**Small ribosomal subunit protein eS21 (RPS21), Bos taurus**

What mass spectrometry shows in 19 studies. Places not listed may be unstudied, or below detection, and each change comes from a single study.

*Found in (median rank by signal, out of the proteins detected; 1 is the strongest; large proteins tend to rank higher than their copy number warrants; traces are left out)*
• granulosa cells | no. 400 of 4100 (1 study)
• MDBK cells | no. 390 of 3100 (1 study)
• MDBK cells (Bos taurus with Caprine alphaherpesvirus 1) | no. 420 of 3100 (1 study)
• testis | no. 540 of 4400 (1 study)
• submandibular gland | no. 500 of 3100 (1 study)
• endometrial epithelial cells | no. 380 of 1700 (1 study)
• corpus luteum | no. 390 of 1700 (1 study)
• blastocyst | no. 440 of 2200 (2 studies, 400 to 480)
• oocytes | no. 240 of 560 (1 study)
• cumulus cells | no. 580 of 2100 (1 study)
• anterior pituitary | no. 920 of 3800 (1 study)
• rumen epithelium | no. 1000 of 3000 (1 study)
• liver | no. 490 of 720 (1 study)
• 4-6 cell embryo | no. 770 of 1600 (1 study)
• milk somatic cells | no. 900 of 1500 (1 study)
• myoblasts | no. 1600 of 4800 (1 study)
• 8-12 cell embryo | no. 940 of 1600 (1 study)
• arcuate nucleus | no. 1600 of 4300 (1 study)
• kidney | no. 1900 of 5200 (1 study)

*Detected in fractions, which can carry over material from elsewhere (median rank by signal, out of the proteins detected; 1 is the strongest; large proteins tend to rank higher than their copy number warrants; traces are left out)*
• endometrium, decellularized extracellular matrix | no. 110 of 1900 (1 study)
• oviduct, decellularized extracellular matrix | no. 200 of 2500 (1 study)
• ovarian cortex, decellularized extracellular matrix | no. 190 of 1900 (1 study)
• ovarian medulla, decellularized extracellular matrix | no. 210 of 2200 (1 study)

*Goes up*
• pools of 4 in vivo-developed embryos from Holstein donor cows | blastocyst vs 8-12 cell stage | 14-fold (n=4)

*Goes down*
• corpus luteum of German Fleckvieh dairy cows | pregnancy month >7 vs month 1-2 | 2.1-fold (n=8)